**Equus caballus Plastin-3 (PLS3)**

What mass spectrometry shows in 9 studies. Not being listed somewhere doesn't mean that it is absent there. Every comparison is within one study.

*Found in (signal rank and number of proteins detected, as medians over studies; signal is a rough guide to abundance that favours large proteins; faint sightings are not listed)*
- myofibroblasts | #43 of 3200 (1 study)
- superficial digital flexor tendon | #87 of 4600 (1 study)
- common digital extensor tendon | #120 of 3800 (1 study)
- deep digital flexor tendon | #120 of 3900 (1 study)
- articular cartilage | #120 of 3000 (1 study)
- dental pulp | #110 of 880 (1 study)
- right ventricle | #490 of 4600 (1 study)
- left atrium | #460 of 3100 (3 studies, 250 to 660)
- left ventricle | #640 of 3600 (2 studies, 500 to 790)
- right atrium | #670 of 3900 (2 studies, 480 to 860)
- endometrium | #630 of 2000 (1 study)

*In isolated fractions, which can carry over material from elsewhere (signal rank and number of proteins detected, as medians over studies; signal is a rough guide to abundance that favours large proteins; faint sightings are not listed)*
- co-culture, culture medium | #140 of 600 (1 study)
- blood plasma, depleted of abundant proteins | #250 of 930 (1 study)